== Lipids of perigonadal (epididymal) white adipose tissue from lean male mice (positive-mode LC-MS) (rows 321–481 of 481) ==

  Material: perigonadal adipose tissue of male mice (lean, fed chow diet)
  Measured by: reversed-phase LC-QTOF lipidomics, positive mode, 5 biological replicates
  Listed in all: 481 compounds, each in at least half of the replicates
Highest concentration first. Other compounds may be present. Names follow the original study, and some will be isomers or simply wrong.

  TG 45:0
  TG 66:2
  TG 10:0_10:0_8:0
  TG 64:9
  DG 15:0_18:2
  DG 18:1_22:6
  TG 68:2
  DG 16:0_17:1
  TG 64:8
  SM 42:3;O2
  DG 42:10
  CE 15:0
  TG 67:4
  Cer 18:1;O2/24:1
  TG 68:3
  LPC 18:2
  DG 40:7
  TG 65:1
  TG 45:7
  SM 18:0;O2/16:0
  DG 14:0_16:0
  DG 17:0_18:1
  DG 16:0_18:0
  DG 38:7
  TG 65:5
  TG 66:6
  TG 62:0
  TG 67:5
  DG 37:2
  LPC 18:1
  Cer 18:2;O2/24:0
  SM 36:2;O2
  TG 67:2
  DG 14:0_16:1
  TG 69:5
  DG 18:2_19:0
  DG 44:12
  DG 39:3
  DG 36:3
  DG 14:1_18:2
  DG 18:2_22:6
  Cer 18:1;O2/24:2 or Cer 18:2;O2/24:1
  DG 35:2
  DG 18:1_22:5
  TG 68:4
  DG 19:1_18:2
  DG 18:1_22:4
  DG 36:5
  Cer 18:1;O2/16:0
  Cer 18:1;O2/24:0
  DG 37:3
  DG 34:3
  SM 18:1;O2/21:0
  Cer 18:1;O2/22:0
  DG 36:4
  DG 48:1
  SM 40:2;O2
  DG 35:3
  SM 34:2;O2
  DG 40:6
  DG 39:4
  DG 43:3
  Cer 18:1;O2/23:0
  DG 38:1
  Cer 18:2;O2/22:0 or Cer 18:1;O2/22:1
  DG 37:1
  DG 36:6
  DG 39:2
  DG 37:4
  DG 40:2
  DG 40:3
  DG 43:2
  DG 35:1
  DG 42:7
  DG 41:3
  DG 42:3
  SM 18:0;O2/24:1
  DG 33:2
  DG 42:6
  SM 41:2;O2
  Cer 18:2;O2/23:0
  DG 38:2
  LPC 20:4
  DG 34:4
  DG 42:8
  DG 12:0_18:2
  SM 18:0;O2/22:0
  DG 33:1
  DG 33:0
  DG 48:2
  DG 31:0
  SM 18:1;O2/17:0
  Cer 18:1;O2/20:0
  DG 42:2
  DG 40:4
  DG 34:5
  Cer 18:0;O2/16:0
  CE 20:4
  SM 18:0;O2/18:0
  DG 28:1
  DG 42:4
  DG 40:5
  Cer 18:1;O2/18:0
  DG 33:3
  DG 41:2
  SM 33:1;O2
  DG 35:0
  HexCer 18:1;O2/23:0
  DG 31:1
  Cer 18:2;O2/20:0
  HexCer 18:1;O2/22:0;O
  Cer 18:0;O2/24:1
  CAR 16:0
  SM 18:0;O2/24:0
  DG 39:1
  SM 18:0;O2/20:0
  Cer 18:2;O2/18:0
  DG 42:11
  LPC 19:0
  SM 43:2;O2
  DG 37:5
  LPC 15:0
  HexCer 18:1;O2/20:0;O
  Cer 18:2;O2/16:0
  LPC 16:1
  LPC 17:0
  LPC 20:0
  CE 15:1
  DG 32:4
  Cer 18:0;O2/22:0
  LPC 20:1
  LPC 22:6
  Cer 18:0;O2/24:0
  LPC 15:1
  DG 28:2
  SM 32:1;O2
  CAR 18:1
  Cer 18:0;O2/23:0
  LPC 20:3
  DG 42:1
  Cer 18:0;O2/20:0
  Cer 18:2;O2/24:2
  Cer 18:0;O2/18:0
  SM 44:2;O2
  CAR 18:0
  LPC 24:0
  CAR 14:0
  CAR 18:2
  Cer 18:1;O2/14:0
  CAR 16:1
  HexCer 18:0;O2/17:0
  Cer 18:1;O2/17:0
  Cer 18:0;O2/18:1
  SPB 18:1;O2
  CAR 20:1
  SPB 18:0;O2
  CAR 16:0;OH
  CAR 20:2
  CAR 14:1
  CAR 18:1;OH
  SM 32:0;O2